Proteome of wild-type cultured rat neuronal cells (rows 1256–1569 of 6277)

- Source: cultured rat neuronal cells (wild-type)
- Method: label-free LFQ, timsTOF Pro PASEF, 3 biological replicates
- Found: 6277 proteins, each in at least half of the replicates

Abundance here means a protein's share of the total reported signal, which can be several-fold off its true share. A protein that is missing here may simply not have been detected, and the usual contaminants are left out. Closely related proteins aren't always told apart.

- Bax, Apoptosis regulator BAX [Q63690]	0.016%
- Ranbp3, RAN binding protein 3 [M0R5Q3]	0.016%
- Mrps36 [M0R776]	0.016%
- Sec31a, Protein transport protein Sec31A [Q9Z2Q1]	0.016%
- Adsl, Adenylosuccinate lyase [D3ZW08]	0.016%
- Tpm1, Tropomyosin alpha isoform [Q91XN7]	0.016%
- Naa15, N(alpha)-acetyltransferase 15, NatA auxiliary subunit [D3ZD89]	0.016%
- Plin2, Perilipin [F6QBA3]	0.016%
- Denr, Density-regulated protein [B0BNB2]	0.016%
- Ddah2, Putative hydrolase DDAH2 [Q6MG60]	0.015%
- Bcat2, Branched-chain-amino-acid aminotransferase, mitochondrial [O35854]	0.015%
- Nqo1, NAD(P)H dehydrogenase [quinone] 1 [P05982]	0.015%
- Ube2d3, Ubiquitin-conjugating enzyme E2 D3 [P61078]	0.015%
- Mcm5, DNA helicase [B2GUX3]	0.015%
- Acaa1a/Acaa1b, 3-ketoacyl-CoA thiolase A, peroxisomal [P21775]	0.015%
- Tm9sf4, Transmembrane 9 superfamily member 4 [Q4KLL4]	0.015%
- Irf2bp2 [M0R9Z5]	0.015%
- Emc2, ER membrane protein complex subunit 2 [B0BNG0]	0.015%
- Stat1, Signal transducer and activator of transcription [F1M9D6]	0.015%
- Ap1g1, AP-1 complex subunit gamma [B2RYN6]	0.015%
- Csnk2a2, Casein kinase II subunit alpha [B4F7A9]	0.015%
- Eps8l2, Epidermal growth factor receptor kinase substrate 8-like protein 2 [F7DLY1]	0.015%
- Larp1, La ribonucleoprotein 1, translational regulator [F1M062]	0.015%
- Prpsap2, Phosphoribosyl pyrophosphate synthase-associated protein 2 [O08618]	0.015%
- Rab3a, Ras-related protein Rab-3A [P63012]	0.015%
- Nub1, NEDD8 ultimate buster 1 [Q5XIT4]	0.015%
- Uba5, Ubiquitin-like modifier-activating enzyme 5 [Q5M7A4]	0.015%
- Surf4, Surfeit locus protein 1 [Q7TP91]	0.015%
- Srrm2, Serine/arginine repetitive matrix 2 [A0A0G2K2M9]	0.015%
- Slc25a10, Mitochondrial dicarboxylate carrier [O89035]	0.015%
- Elavl2, ELAV-like protein 2 [Q8CH84]	0.015%
- Map2k4, Dual specificity mitogen-activated protein kinase kinase 4 [Q4KSH6]	0.015%
- Minpp1, Multiple inositol polyphosphate phosphatase 1 [O35217]	0.015%
- Cops7a, COP9 signalosome subunit 7A [G3V8Z9]	0.015%
- Ncstn, Nicastrin [Q8CGU6]	0.015%
- Ktn1, Kinectin 1 [D4A4Z9]	0.015%
- Ndrg2, Protein NDRG2 [Q8VBU2]	0.015%
- Ndufs8, NADH dehydrogenase [ubiquinone] iron-sulfur protein 8, mitochondrial [B0BNE6]	0.015%
- Ppp5c, Serine/threonine-protein phosphatase 5 [P53042]	0.015%
- Fubp3, MAP2 RNA trans-acting protein 2 [Q2QC85]	0.015%
- Cul5, Cullin-5 [Q9JJ31]	0.015%
- Pin4, Peptidyl-prolyl cis-trans isomerase [M0RCP9]	0.015%
- H2az1, Histone H2A.Z [P0C0S7]	0.015%
- Asrgl1, Isoaspartyl peptidase/L-asparaginase [Q8VI04]	0.015%
- Gmds, GDP-mannose 4,6 dehydratase [Q3MHS7]	0.015%
- Tpd52, Tumor protein D52 [A0A0G2K865]	0.015%
- Pycr2, Pyrroline-5-carboxylate reductase 2 [Q6AY23]	0.015%
- Ddx20, Probable ATP-dependent RNA helicase DDX20 [F1MAM8]	0.015%
- Hmgn2, Non-histone chromosomal protein HMG-17 [Q4KLJ0]	0.015%
- Cacna2d1, Voltage-dependent calcium channel subunit alpha-2/delta-1 [P54290]	0.015%
- Prkca, Protein kinase C alpha type [P05696]	0.015%
- Mdn1, Midasin [A0A0G2K9L9]	0.015%
- Aifm1, Apoptosis-inducing factor 1, mitochondrial [Q9JM53]	0.015%
- Arhgap26, Rho GTPase-activating protein 26 [D3ZMS4]	0.015%
- Cds2, Phosphatidate cytidylyltransferase 2 [Q91XU8]	0.015%
- Gdap1, Ganglioside-induced differentiation-associated protein 1 [D4A5X7]	0.015%
- Nipsnap1, Nipsnap homolog 1 [G3V728]	0.015%
- Cert1, Ceramide transfer protein [D4ACN6]	0.015%
- Hat1, Histone acetyltransferase type B catalytic subunit [Q5M939]	0.015%
- Bzw1, eIF5-mimic protein 2 [Q6P7P5]	0.015%
- Yars1, Tyrosine--tRNA ligase, cytoplasmic [Q4KM49]	0.015%
- Skic8, Superkiller complex protein 8 [Q4V7A0]	0.015%
- Ppp1cb, Serine/threonine-protein phosphatase PP1-beta catalytic subunit [P62142]	0.015%
- Ccs, Copper chaperone for superoxide dismutase [Q9JK72]	0.015%
- Trmt6, tRNA (adenine(58)-N(1))-methyltransferase non-catalytic subunit TRM6 [D3ZVK3]	0.015%
- Phox2a, Paired mesoderm homeobox protein 2A [Q62782]	0.015%
- Lmnb1, Lamin-B1 [P70615]	0.015%
- Fdft1, Squalene synthase [Q02769]	0.015%
- Pgam5, Serine/threonine-protein phosphatase PGAM5, mitochondrial [Q562B5]	0.015%
- Cast, Calpastatin [P27321]	0.014%
- Gps1, COP9 signalosome complex subunit 1 [P97834]	0.014%
- Mtch1, Mitochondrial carrier homolog 1 [B0BN30]	0.014%
- Hsd17b7, 3-keto-steroid reductase/17-beta-hydroxysteroid dehydrogenase 7 [Q62904]	0.014%
- Ptrh2 [Q5XI86]	0.014%
- Fxr1, RNA-binding protein FXR1 [Q5XI81]	0.014%
- Septin9, Septin-9 [Q9QZR6]	0.014%
- Dcps, m7GpppX diphosphatase [Q8K4F7]	0.014%
- S100a5, Protein S100-A5 [P63083]	0.014%
- Cnpy2, Canopy FGF signaling regulator 2 [A0JN30]	0.014%
- Sec24c, SEC24 homolog C, COPII coat complex component [A0A0G2JZF0]	0.014%
- Guk1, Guanylate kinase [E9PTV0]	0.014%
- Tbcc, Tubulin folding cofactor C [B2GUZ7]	0.014%
- Srsf6, Serine/arginine-rich splicing factor 6 [G3V6S8]	0.014%
- Srsf11, Similar to splicing factor p54, isoform CRA_b [Q4KLK1]	0.014%
- Scpep1, Retinoid-inducible serine carboxypeptidase [Q920A6]	0.014%
- Hspa1b/Hspa1a, Heat shock 70 kDa protein 1B [P0DMW1]	0.014%
- Tp53rkb, non-specific serine/threonine protein kinase [D3ZCD7]	0.014%
- Srp68, Signal recognition particle subunit SRP68 [B2RYI2]	0.014%
- Atp8a1, Phospholipid-transporting ATPase [F1LUT4]	0.014%
- Scamp2, Secretory carrier-associated membrane protein [Q5U2U4]	0.014%
- Custos, Protein CUSTOS [Q5I034]	0.014%
- Ckap2, Cytoskeleton associated protein 2 [D3ZPD0]	0.014%
- Tor1aip1, Torsin-1A-interacting protein 1 [Q5PQX1]	0.014%
- Ccdc124, Coiled-coil domain containing 124 [D3ZUL1]	0.014%
- Eif3f, Eukaryotic translation initiation factor 3 subunit F [D4AC36]	0.014%
- Gpsm1, G-protein-signaling modulator 1 [Q9R080]	0.014%
- Cox4i1, Cytochrome c oxidase subunit 4 isoform 1, mitochondrial [P10888]	0.014%
- Spcs2, Signal peptidase complex subunit 2 [D3ZD11]	0.014%
- Psmb10, Proteasome subunit beta type-10 [Q4KM35]	0.014%
- Bin1, Myc box-dependent-interacting protein 1 [O08839]	0.014%
- Tiprl, TIP41-like protein [A2VCX1]	0.014%
- Atxn2l, Atxn2l protein [B3DMA1]	0.014%
- Cox7a2l, Cytochrome c oxidase subunit 7A2-like, mitochondrial [B2RYT5]	0.014%
- Lsm4 [D4A2C6]	0.014%
- Srsf5, Serine/arginine-rich splicing factor 5 [Q09167]	0.014%
- Fxn, Frataxin, mitochondrial [D3ZYW7]	0.014%
- Eif4g2 [F1LN59]	0.014%
- Eci3, Enoyl-CoA delta isomerase 2 [A0A0G2K277]	0.014%
- Man2b1, Alpha-mannosidase [Q6P762]	0.014%
- Sf3b2, Splicing factor 3b, subunit 2 [D3ZMS1]	0.014%
- Sf3a1, Splicing factor 3A subunit 1 [D3ZQM0]	0.014%
- Exosc6, Exosome complex component MTR3 [D3ZW38]	0.014%
- Mob4, MOB-like protein phocein [Q9QYW3]	0.014%
- Fbln1, Fibulin-1 [D3ZQ25]	0.014%
- Rnmt, mRNA cap guanine-N(7) methyltransferase [Q5U2U7]	0.014%
- Emd, Emerin [Q63190]	0.014%
- Ccar2, Cell cycle and apoptosis regulator 2 [F1LM55]	0.014%
- Pmm2, Phosphomannomutase [B5DF46]	0.014%
- Fahd1, Oxaloacetate tautomerase FAHD1, mitochondrial [Q6AYQ8]	0.014%
- Cygb, Cytoglobin [Q921A4]	0.014%
- Gnai3, Guanine nucleotide-binding protein G(i) subunit alpha-3 [P08753]	0.014%
- Eif5b, Eukaryotic translation initiation factor 5B [B2GUV7]	0.014%
- Serinc1, Serine incorporator 1 [Q7TNK0]	0.014%
- Sumo1, Small ubiquitin-related modifier 1 [Q5I0H3]	0.014%
- Git2, ARF GTPase-activating protein GIT2 [Q66H91]	0.014%
- Yif1b, Protein YIF1B [Q6PEC3]	0.014%
- Pcyt1a, Choline-phosphate cytidylyltransferase A [P19836]	0.014%
- Snrpa1, Small nuclear ribonucleoprotein polypeptide A' [D3ZZR5]	0.014%
- Ech1, Delta(3,5)-Delta(2,4)-dienoyl-CoA isomerase, mitochondrial [Q62651]	0.014%
- Mapk9, Mitogen-activated protein kinase 9 [P49186]	0.014%
- Ctps2, CTP synthase 2 [Q5U2N0]	0.014%
- Myg1, MYG1 exonuclease [Q641W2]	0.014%
- Ank2, Ankyrin 2 [F1M9N9]	0.014%
- Psmg3, Proteasome assembly chaperone 3 [D3ZIU2]	0.014%
- Erlin2, Erlin-2 [B5DEH2]	0.014%
- Kpna6, Importin subunit alpha [A0A0G2JZS1]	0.014%
- Srrt [M0R7E6]	0.014%
- Sec62, Translocation protein SEC62 [Q7TP42]	0.014%
- Acadvl, Very long-chain specific acyl-CoA dehydrogenase, mitochondrial [P45953]	0.014%
- Macf1, Microtubule-actin crosslinking factor 1 [A0A0G2K9T4]	0.014%
- Rpa1, Replication protein A subunit [A0A0G2KAT3]	0.014%
- Gabarapl2, Gamma-aminobutyric acid receptor-associated protein-like 2 [P60522]	0.014%
- Klc1, Kinesin light chain 1 [P37285]	0.014%
- Q38PF9, AHNAK 1	0.014%
- Rbm14, RNA-binding protein 14 [M0R9Q1]	0.014%
- Hnrnpul1, Heterogeneous nuclear ribonucleoprotein U-like 1 [D4A962]	0.014%
- Hmga1, High mobility group protein HMG-I/HMG-Y [Q8K585]	0.014%
- Tmt1a, Thiol methyltransferase 1A [Q3KRE2]	0.014%
- Fnta, Protein farnesyltransferase/geranylgeranyltransferase type-1 subunit alpha [Q04631]	0.014%
- Aldh18a1 [D3ZIE9]	0.014%
- Khdrbs1, KH domain-containing, RNA-binding, signal transduction-associated protein 1 [Q91V33]	0.014%
- Mpi, Mannose-6-phosphate isomerase [Q68FX1]	0.014%
- Mri1, Methylthioribose-1-phosphate isomerase [Q5HZE4]	0.013%
- Strn3, Striatin-3 [P58405]	0.013%
- Hhatl, Hedgehog acyltransferase-like [D4A9P9]	0.013%
- Nae1, NEDD8-activating enzyme E1 regulatory subunit [Q9Z1A5]	0.013%
- Cars1, Cysteine--tRNA ligase, cytoplasmic [G3V9K0]	0.013%
- Usp9x, Ubiquitin carboxyl-terminal hydrolase [A0A0G2K2C7]	0.013%
- Nucks1, Nuclear ubiquitous casein and cyclin-dependent kinase substrate 1 [Q9EPJ0]	0.013%
- Rbbp4, RB binding protein 4, chromatin remodeling factor like 1 [D4A250]	0.013%
- Luc7l3, Luc7-like protein [D3ZFB2]	0.013%
- Srp72, Signal recognition particle subunit SRP72 [D4A7R0]	0.013%
- Picalm, Phosphatidylinositol-binding clathrin assembly protein [O55012]	0.013%
- Rps6ka3, Ribosomal protein S6 kinase [D3Z8E0]	0.013%
- Atp2b1, Plasma membrane calcium-transporting ATPase 1 [P11505]	0.013%
- Snrpf, Small nuclear ribonucleoprotein F [D4AAT4]	0.013%
- Hspa2, Heat shock-related 70 kDa protein 2 [P14659]	0.013%
- Vamp2, Vesicle-associated membrane protein 2 [P63045]	0.013%
- Gpd2, Glycerol-3-phosphate dehydrogenase, mitochondrial [P35571]	0.013%
- Eloc, Elongin-C [P83941]	0.013%
- Hibch, 3-hydroxyisobutyryl-CoA hydrolase, mitochondrial [Q5XIE6]	0.013%
- Ipo9, Importin 9 [D4A857]	0.013%
- Cyp20a1, Cytochrome P450 20A1 [Q6P7D4]	0.013%
- Eif5, Eukaryotic translation initiation factor 5 [Q07205]	0.013%
- Tpr, Nucleoprotein TPR [F1MA98]	0.013%
- Atp9a, Phospholipid-transporting ATPase [M0R6E0]	0.013%
- Eipr1, EARP and GARP complex-interacting protein 1 [Q5PPK9]	0.013%
- Ube2z, Ubiquitin-conjugating enzyme E2 Z [Q3B7D1]	0.013%
- Clic4, Chloride intracellular channel protein 4 [Q9Z0W7]	0.013%
- Vasp, Vasodilator-stimulated phosphoprotein [B5DEX4]	0.013%
- Tmem126a, Transmembrane protein 126A [Q5HZA9]	0.013%
- Nrdc, Nardilysin [P47245]	0.013%
- Babam2, BRISC and BRCA1-A complex member 2 [Q6P7Q1]	0.013%
- Htra2, Serine protease HTRA2, mitochondrial [B0BNB9]	0.013%
- Shtn1, Shootin-1 [A0MZ67]	0.013%
- Lsm12, LSM12 homolog [D4A8G0]	0.013%
- Psip1, PC4 and SFRS1-interacting protein [Q812D1]	0.013%
- M6pr, Cation-dependent mannose-6-phosphate receptor [Q6AY20]	0.013%
- Ehd1, EH domain-containing protein 1 [Q641Z6]	0.013%
- Psmd14 [Q4V8E2]	0.013%
- Slc25a13, Electrogenic aspartate/glutamate antiporter SLC25A13, mitochondrial [F1LZW6]	0.013%
- Armcx3, Armadillo repeat-containing X-linked protein 3 [Q5XID7]	0.013%
- Nmral1, NmrA-like family domain-containing protein 1 [P86172]	0.013%
- Atg2a, Autophagy related 2A [D3ZT64]	0.013%
- Upf1, Regulator of nonsense transcripts 1 [A0A0U1RS25]	0.013%
- Tnpo3, Transportin 3 [D4AAM0]	0.013%
- Kdsr, 3-ketodihydrosphingosine reductase [A0A0G2K4V4]	0.013%
- Nt5c3b, 7-methylguanosine phosphate-specific 5'-nucleotidase [Q6AYP7]	0.013%
- Tm9sf3, Transmembrane 9 superfamily member [D3ZUD8]	0.013%
- Slco3a1, Solute carrier organic anion transporter family member [A0A0G2K992]	0.013%
- Abcf2, ATP binding cassette subfamily F member 2 [A0A096MIV5]	0.013%
- Sf3b3, Splicing factor 3B subunit 3 [E9PT66]	0.013%
- Pgm3, Phosphoacetylglucosamine mutase [B2RYN0]	0.013%
- Gale, UDP-glucose 4-epimerase [P18645]	0.013%
- Srp54, Signal recognition particle subunit SRP54 [Q6AYB5]	0.013%
- Srprb, Signal recognition particle receptor subunit beta [Q4FZX7]	0.013%
- Prepl, Prolyl endopeptidase-like [Q5HZA6]	0.013%
- Cystm1, Cysteine-rich and transmembrane domain-containing protein 1 [D3ZR95]	0.013%
- Add1, Alpha-adducin [Q63028]	0.013%
- Drg1, Developmentally-regulated GTP-binding protein 1 [Q5I0F0]	0.013%
- Tmed4, Transmembrane p24 trafficking protein 4 [G3V6N2]	0.013%
- Ndufs7 [Q5RJN0]	0.013%
- Myl6, Myosin light polypeptide 6 [Q64119]	0.013%
- Rab8a, Ras-related protein Rab-8A [P35280]	0.013%
- Rpl36a, Large ribosomal subunit protein eL42 [P83883]	0.013%
- Cpne1, Copine-1 [D4A1R8]	0.013%
- Aip, AH receptor-interacting protein [Q5FWY5]	0.013%
- Faf2, FAS-associated factor 2 [Q5BK32]	0.013%
- Srpra, Signal recognition particle receptor subunit alpha [Q3KRC3]	0.013%
- Mgst1, Microsomal glutathione S-transferase 1 [P08011]	0.013%
- Wdr45b, WD repeat domain phosphoinositide-interacting protein 3 [Q2MCP5]	0.013%
- Dnttip2, Deoxynucleotidyltransferase, terminal, interacting protein 2 [D3ZHM7]	0.013%
- Acsl5, Long-chain-fatty-acid--CoA ligase 5 [O88813]	0.013%
- Rap1a, Ras-related protein Rap-1A [P62836]	0.013%
- Ubfd1, Ubiquitin domain-containing protein UBFD1 [Q3MIF1]	0.013%
- Arfip1, Arfaptin-1 [Q9JHU5]	0.013%
- Tap2, Antigen peptide transporter 2 [P36372]	0.013%
- Stub1, E3 ubiquitin-protein ligase CHIP [A6HD62]	0.013%
- Etfdh, Electron transfer flavoprotein-ubiquinone oxidoreductase, mitochondrial [Q6UPE1]	0.013%
- Impdh2, Inosine-5'-monophosphate dehydrogenase 2 [E9PU28]	0.013%
- Tamm41, Phosphatidate cytidylyltransferase, mitochondrial [D3ZKT0]	0.013%
- Sacm1l, Phosphatidylinositol-3-phosphatase SAC1 [Q9ES21]	0.012%
- Ndufa13, NADH dehydrogenase [ubiquinone] 1 alpha subcomplex subunit 13 [F1LZC5]	0.012%
- Dnajb11, DnaJ homolog subfamily B member 11 [Q6TUG0]	0.012%
- Ppm1a, Protein phosphatase 1A [P20650]	0.012%
- Pde6d, Retinal rod rhodopsin-sensitive cGMP 3',5'-cyclic phosphodiesterase subunit delta [D3ZRD3]	0.012%
- Hcfc1, Host cell factor 1 [D3ZN95]	0.012%
- Uso1, General vesicular transport factor p115 [P41542]	0.012%
- Ilf3, Interleukin enhancer-binding factor 3 [Q9JIL3]	0.012%
- Rbmx, RNA-binding motif protein, X chromosome [Q4V898]	0.012%
- Snx1, Sorting nexin-1 [Q99N27]	0.012%
- Prrc1, Protein PRRC1 [Q3T1I4]	0.012%
- Bckdha, 2-oxoisovalerate dehydrogenase subunit alpha, mitochondrial [P11960]	0.012%
- Fn3krp, protein-ribulosamine 3-kinase [B2RYN1]	0.012%
- Nceh1, Neutral cholesterol ester hydrolase 1 [B2GV54]	0.012%
- Snu13, NHP2-like protein 1 [P55770]	0.012%
- Rer1, Protein RER1 [Q498C8]	0.012%
- Nptn, Neuroplastin [P97546]	0.012%
- Panx1, Pannexin-1 [P60570]	0.012%
- Rplp2, Large ribosomal subunit protein P2 [P02401]	0.012%
- Ptgr2, Prostaglandin reductase 2 [Q5BK81]	0.012%
- G3bp2, Ras GTPase-activating protein-binding protein 2 [Q6AY21]	0.012%
- Scamp5, Secretory carrier-associated membrane protein 5 [Q9JKE3]	0.012%
- Puf60, Poly(U)-binding-splicing factor PUF60 [Q9WV25]	0.012%
- Ufc1, Ubiquitin-fold modifier-conjugating enzyme 1 [Q6BBI8]	0.012%
- Vps4b, vesicle-fusing ATPase [Q4KLL7]	0.012%
- Cadps [F1LLX6]	0.012%
- Myef2, Myelin expression factor 2 [D4AEI5]	0.012%
- Ak3, GTP:AMP phosphotransferase AK3, mitochondrial [P29411]	0.012%
- Get3, ATPase Get3 [G3V9T7]	0.012%
- Hsdl1, Inactive hydroxysteroid dehydrogenase-like protein 1 [Q4V8B7]	0.012%
- Tdrkh, Tudor and KH domain containing [G3V8T7]	0.012%
- Mapk8, Mitogen-activated protein kinase 8 [P49185]	0.012%
- Gphn, Gephyrin [Q03555]	0.012%
- Ngfr, Tumor necrosis factor receptor superfamily member 16 [P07174]	0.012%
- Hnrnpdl, Heterogeneous nuclear ribonucleoprotein D-like [Q3SWU3]	0.012%
- Snx27, Sorting nexin-27 [Q8K4V4]	0.012%
- Edf1, Endothelial differentiation-related factor 1 [P69736]	0.012%
- Ndufv1, NADH dehydrogenase [ubiquinone] flavoprotein 1, mitochondrial [Q5XIH3]	0.012%
- Eea1, Early endosome antigen 1 [F1LUA1]	0.012%
- Rtraf, RNA transcription, translation and transport factor protein [F7EMB2]	0.012%
- Pdxp, Chronophin [Q8VD52]	0.012%
- Fkbp7 [D3Z9M5]	0.012%
- Vamp8, Vesicle-associated membrane protein 8 [Q9WUF4]	0.012%
- Psph, Phosphoserine phosphatase [Q5M819]	0.012%
- Tpm2, Tropomyosin beta chain [P58775]	0.012%
- Lamc3, Laminin subunit gamma 3 [A0A0G2K023]	0.012%
- Trappc1, Trafficking protein particle complex subunit 1 [Q2KMM2]	0.012%
- Ass1, Argininosuccinate synthase [P09034]	0.012%
- LOC286987, Hemiferrin [Q64599]	0.012%
- Rexo2, Oligoribonuclease, mitochondrial [Q5U1X1]	0.012%
- Gtf2f2, General transcription factor IIF subunit 2 [Q01750]	0.012%
- Slc39a7, Zinc transporter SLC39A7 [Q6MGB4]	0.012%
- Mcm7, DNA helicase [Q1PS21]	0.012%
- Tub, Tubby protein homolog [O88808]	0.012%
- Cers2, Ceramide synthase 2 [G3V8V4]	0.012%
- Itga3, Integrin alpha-3 [D3ZCG9]	0.012%
- Ak4, Adenylate kinase 4, mitochondrial [Q9WUS0]	0.012%
- Get4, Sad1 and UNC84 domain containing 1 [F1LXF5]	0.012%
- Ube2k, Ubiquitin-conjugating enzyme E2K [D3ZXS8]	0.012%
- Dock4, Dedicator of cytokinesis 4 [F1LZ81]	0.012%
- Nubp2, Cytosolic Fe-S cluster assembly factor NUBP2 [Q68FS1]	0.012%
- Iah1, Isoamyl acetate-hydrolyzing esterase 1 homolog [Q711G3]	0.012%
- LOC134480898, Glyceraldehyde-3-phosphate dehydrogenase [A0A0G2K7M1]	0.012%
- Nudcd3, NudC domain-containing protein 3 [Q32PY7]	0.012%
- Msi2, Musashi RNA-binding protein 2 [F1LWE6]	0.012%
- Map1a, Microtubule-associated protein 1A [P34926]	0.012%
- Phyhipl, Phytanoyl-CoA hydroxylase-interacting protein-like [Q6AYN4]	0.012%
- Celf1, CUGBP Elav-like family member 1 [Q4QQT3]	0.012%
- Ro60, RNA-binding protein RO60 [D3ZRN5]	0.012%
- Tcerg1, Transcription elongation regulator 1 [D3ZTL0]	0.012%
- Stx12, Syntaxin-12 [G3V7P1]	0.012%
- Arpc1a, Actin-related protein 2/3 complex subunit 1A [Q99PD4]	0.012%
- Ndrg4, NDRG family member 4 [D3Z831]	0.012%
- Q38PG1, AHNAK 1	0.012%
- Matr3, Matrin-3 [P43244]	0.012%
- Dhrs1, Dehydrogenase/reductase SDR family member 1 [Q6AXY8]	0.012%
- Mapre3, Microtubule-associated protein RP/EB family member 3 [Q5XIT1]	0.012%
- Naa50, N-alpha-acetyltransferase 50 [D4A5Y6]	0.012%
- Pacsin1, Protein kinase C and casein kinase substrate in neurons protein 1 [Q9Z0W5]	0.012%
- Chmp2a [B2RZB5]	0.012%
- Cbfb, Core-binding factor subunit beta [Q66HA7]	0.012%
- Hmox2, Heme oxygenase 2 [P23711]	0.012%
- Sec23ip, SEC23-interacting protein [G3V8Q8]	0.012%